**Homo sapiens GSTA1 (Glutathione S-transferase A1)**

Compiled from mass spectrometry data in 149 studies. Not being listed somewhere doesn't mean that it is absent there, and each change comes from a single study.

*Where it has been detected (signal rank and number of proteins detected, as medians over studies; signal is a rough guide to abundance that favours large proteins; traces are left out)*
- HepaRG cells — #2 of 2200 (3 studies, 1 to 490)
- primary hepatocytes — #4 of 4900 (3 studies, 3 to 5)
- liver — #14 of 4800 (18 studies, middle half 9 to 79)
- hepatocytes — #15 of 3500 (7 studies, 11 to 250)
- nasal epithelium ALI culture — #19 of 4300 (1 study)
- bile — #14 of 2000 (2 studies, 9 to 18)
- nasal epithelium ALI culture (Homo sapiens with Severe acute respiratory syndrome coronavirus 2) — #22 of 4300 (1 study)
- hepatocyte spheroids — #33 of 3400 (2 studies, 32 to 34)
- jejunal mucosa — #56 of 6400 (1 study)
- terminal ileum — #28 of 1500 (1 study)
- jejunum — #10 of 160 (1 study)
- stem cell-derived islets — #63 of 4700 (1 study)
- lung airway cells — #39 of 1500 (1 study)
- jejunal enterocytes — #82 of 6200 (1 study)
- kidney tubulointerstitium — #99 of 6800 (1 study)
- adrenal gland — #130 of 6300 (3 studies, 7 to 260)
- Huh1 cells — #120 of 5900 (2 studies, 17 to 230)
- ileum — #100 of 3500 (1 study)
- induced hepatocytes — #160 of 5900 (1 study)
- liver spheroids — #140 of 3700 (2 studies, 120 to 160)
- pancreatic duct-like organoids — #160 of 5200 (2 studies, 39 to 290)
- kidney tubules — #180 of 5000 (1 study)
- kidney — #140 of 2800 (6 studies, 19 to 290)
- bronchoalveolar lavage fluid — #130 of 1900 (4 studies, 28 to 420)
- upper respiratory tract swabs (Homo sapiens with Severe acute respiratory syndrome coronavirus 2) — #100 of 1200 (1 study)
- pancreas — #180 of 3300 (2 studies, 22 to 340)
- duodenum — #120 of 1200 (1 study)
- tubulointerstitium — #130 of 1300 (1 study)
- tear fluid — #230 of 3000 (3 studies, 74 to 1100)
- ovary — #200 of 2300 (1 study)
- follicular fluid — #140 of 980 (1 study)
- kidney stone — #89 of 400 (1 study)
- kidney cortex — #420 of 4600 (2 studies, 55 to 780)
- testis — #280 of 2000 (1 study)
- ocular surface — #270 of 1600 (1 study)
- urine — #330 of 2100 (6 studies, 130 to 870)
- glomeruli — #530 of 4000 (2 studies, 480 to 570)
- glomerulus — #310 of 1400 (4 studies, 200 to 440)
- Caco-2 cells (Homo sapiens with Severe acute respiratory syndrome coronavirus 2) — #610 of 5100 (2 studies, 220 to 1000)
- C3A cells — #550 of 3400 (1 study)
- sputum — #280 of 530 (1 study)
- nasal mucosa — #830 of 4000 (1 study)
- air-liquid interface bronchial epithelial cultures (Homo sapiens with Rhinovirus C) — #580 of 1900 (1 study)
- semen — #600 of 1800 (1 study)
- seminal plasma — #410 of 780 (1 study)
- lung tumor — #1200 of 5300 (2 studies)
- HepG2 cells — #1500 of 7400 (10 studies, middle half 1100 to 2600)
- hepatocyte-like cells — #1000 of 3300 (1 study)
- esophagus — #1400 of 5900 (2 studies, 860 to 2000)
- pancreatic islets — #1400 of 4700 (1 study)
- ovarian carcinoma — #1300 of 4400 (1 study)
- exocrine pancreas — #1700 of 6700 (1 study)
- bile duct — #1400 of 4600 (1 study)
- VL-17A cells — #1700 of 6100 (1 study)
- Huh7 cells (Homo sapiens with Severe acute respiratory syndrome coronavirus 2) — #1900 of 7600 (1 study)
- transplanted colon organoids — #1700 of 4700 (1 study)
- intestine — #1300 of 2600 (1 study)
- colorectal tumor — #2800 of 10000 (1 study)
- colon goblet cells — #2400 of 6800 (1 study)
- hepatic progenitor cells — #1800 of 3400 (1 study)
- WI-38 cells — #1600 of 2500 (1 study)
- exocrine pancreas parenchyma — #1600 of 2500 (1 study)
- iPSC-derived cardioids — #2400 of 4600 (1 study)
- LNCaP cells — #2700 of 5000 (2 studies, 1700 to 3700)
- colorectal cancer organoids — #3200 of 6200 (1 study)
- 293T cells — #3600 of 7600 (1 study)
- HCCLM3 cells — #3200 of 5800 (1 study)
- 293T cells (Homo sapiens with Severe acute respiratory syndrome coronavirus 2) — #3700 of 7600 (1 study)
- ovarian tumor — #4000 of 8900 (1 study)
- colon organoids — #4000 of 7500 (1 study)
- intestinal epithelial cell monolayers — #3500 of 5500 (1 study)
- enteroids — #4000 of 6300 (1 study)
- lung — #5000 of 8800 (1 study)
- head and neck squamous cell carcinoma tumor — #5300 of 9200 (1 study)

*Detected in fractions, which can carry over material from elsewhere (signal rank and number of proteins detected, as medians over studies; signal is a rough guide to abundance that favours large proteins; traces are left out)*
- primary hepatocytes, culture medium — #4 of 870 (1 study)
- liver, S9 fraction — #5 of 850 (1 study)
- liver, RIPA-soluble fraction — #13 of 2200 (1 study)
- liver, low-speed pellet — #55 of 3600 (1 study)
- HepaRG cells, culture medium — #16 of 260 (1 study)
- liver, RIPA-insoluble fraction — #73 of 1600 (1 study)
- kidney tubulointerstitium, extracellular matrix-enriched fraction — #95 of 1500 (1 study)
- urine, extracellular vesicles — #110 of 1700 (7 studies, 9 to 390)
- amniotic fluid, extracellular vesicles — #170 of 4100 (2 studies, 88 to 260)
- bronchoalveolar lavage fluid, depleted of abundant proteins — #140 of 1700 (1 study)
- kidney tubulointerstitium, cellular fraction — #190 of 2000 (1 study)
- HCT116 cells, extracellular vesicles — #110 of 630 (1 study)
- T cells, extracellular vesicles — #120 of 560 (1 study)
- bronchial epithelial cells, mucus — #430 of 4000 (1 study)
- nasal epithelial cells, mucus — #620 of 4000 (1 study)
- liver, microsomes — #670 of 3800 (1 study)

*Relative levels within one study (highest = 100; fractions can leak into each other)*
- HCC2157 cells 100, MDA-MB-231 cells 50, HCC1599 cells 50, HCC1937 cells 43, down to MDA-MB-468 cells 38
- hepatocytes 100, Kupffer cells 3, hepatic stellate cells 1
- ALL-PO cells 100, 697 cells 76, COG-LL-394h cells 61, MHH-CALL-4 cells 60, down to MOLT-14 cells 15
- HuH-1 cells 100, HuH-6 cells 4, Huh7 cells 1, HepG2 cells 1, down to HLE cells 1

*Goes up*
- gefitinib-resistant HCC827/GR vs parental HCC827 [human HCC827 lung adenocarcinoma cells]: quantified only in GR resistant (n=3)
- 10 mM FAC vs untreated [human Huh7 hepatoma cells]: 1.6-fold (n=4)
- induced hepatocytes vs iPSCs, both control [induced hepatocytes differentiated from human iPSCs in culture vs human induced pluripotent stem cells]: quantified only in iHep control (n=5)
- day 4 of differentiation vs day 0 iPSCs [human Ff-I01 iPSCs differentiated into hepatocyte-like cells in 2D culture]: 3.3-fold (n=2)
- day 9 of differentiation vs day 0 iPSCs [human Ff-I01 iPSCs differentiated into hepatocyte-like cells in 2D culture]: 11-fold (n=3)
- day 11 of differentiation vs day 0 iPSCs [human Ff-I01 iPSCs differentiated into hepatocyte-like cells in 2D culture]: 63-fold (n=3)
- day 13 of differentiation vs day 0 iPSCs [human Ff-I01 iPSCs differentiated into hepatocyte-like cells in 2D culture]: 220-fold (n=3); this study has 2 more such comparisons
- basal-out suspension culture vs Matrigel culture, both in differentiation medium for 6 days [human jejunal enteroids derived from adult stem cells]: 53-fold (n=4)
- apical-out suspension culture vs Matrigel culture, both in differentiation medium for 6 days [human jejunal enteroids derived from adult stem cells]: 220-fold (n=4)
- hepatocellular carcinoma vs intrahepatic cholangiocarcinoma on normal liver [fresh-frozen tumour tissue from patients with liver or bile duct cancers]: 8.6-fold (n=6)
- fibrotic honeycomb airways vs non-fibrotic control airways [airway cells laser-microdissected from human lung tissue sections]: 2.8-fold (n=6)
- co-culture with neural progenitor cells vs spheroids alone [human MCF-7 breast cancer cells FACS-sorted from 3D spheroids]: 1.7-fold (n=4)
- day 59 duct-like organoids vs day 13 pancreatic progenitors [pancreatic cells differentiated in vitro from human embryonic stem cell line HUES8]: 6.4-fold (n=3)

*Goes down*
- term vs second trimester gestation [extracellular vesicles isolated from human amniotic fluid]: 11-fold (n=6)
- 3D culture vs 2D culture [human C3A hepatocellular carcinoma cells]: 3-fold (n=3)
- colorectal cancer tumor vs adjacent normal tissue [colon tissue from colorectal cancer patients]: 2.6-fold (n=45)
- HNF4A DNA-binding domain deletion vs wild type, at day 16 [immature hepatocytes (day 16 of differentiation) derived from human embryonic stem cells]: 2.5-fold (n=4)
- serum-free substitute vs fetal bovine serum at seeding, 1 week culture [3D spheroids of primary human hepatocytes]: 1.5-fold (n=4)
- PRMT6 knockout vs none, both in JMJD5 knockout cells [human HepG2 cells]: 2.2-fold (n=3)
- ulcer edge vs paired non-involved tissue [ileal biopsies from patients with Crohn's disease]: 2.1-fold (n=8)
- polyomavirus BK nephropathy vs stable graft function control [formalin-fixed paraffin-embedded kidney transplant biopsies from patients]: 7.3-fold (n=5, technical repeats)
- hepatocellular carcinoma tumor vs adjacent non-tumor tissue [liver tissue from patients with hepatocellular carcinoma]: 2.8-fold (n=124)
- lymphocyte-rich hepatocellular carcinoma vs adjacent normal tissue [formalin-fixed paraffin-embedded liver tissue from patients with hepatocellular carcinoma]: 2.8-fold (n=13)
- hepatocellular carcinoma tumor vs adjacent non-tumorous liver [immune cell-depleted cell pellets (tumor, hepatocyte and stromal cells) from liver tissue of patients with hepatocellular carcinoma]: 2.9-fold (n=29)
- severe alcohol-related hepatitis vs healthy liver [RIPA-soluble protein fraction of human liver tissue]: 23-fold (n=11)
- alcohol-related cirrhosis vs healthy liver [RIPA-soluble protein fraction of human liver tissue]: 2.2-fold (n=11)
- severe alcohol-related hepatitis vs alcohol-related cirrhosis [RIPA-soluble protein fraction of human liver tissue]: 9.8-fold (n=12)
- severe alcohol-related hepatitis vs healthy liver [RIPA-insoluble protein fraction of human liver tissue]: 15-fold (n=11)
- severe alcohol-related hepatitis vs alcohol-related cirrhosis [RIPA-insoluble protein fraction of human liver tissue]: 6.8-fold (n=11)
- palbociclib (7 days) vs DMSO [serum-free culture medium of human MDA-MB-231 breast cancer cells]: 1.9-fold (n=3)
- Crohn's disease vs healthy controls [urine of human adults]: 2.1-fold (n=50)

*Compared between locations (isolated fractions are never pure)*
- FOXJ1-positive vs FOXJ1-negative epithelium [laser-microdissected epithelial cells from human fallopian tube lesions and high-grade serous carcinoma]: 2.6-fold higher (n=25)
- hepatic stellate cells vs hepatocytes [Homo sapiens]: 4300-fold lower (n=3)
- HepG2 cells vs PH5CH hepatocytes [Homo sapiens]: 4.3-fold higher (n=3)
- liver sinusoidal endothelial cells vs hepatocytes [Homo sapiens]: quantified only in Hepatocytes (n=3)
- ductal organoids vs exocrine tissue [Homo sapiens]: quantified only in Ductal organoids (n=2)
- islets vs exocrine tissue, non-pregnant [Homo sapiens]: 2.9-fold lower (n=6)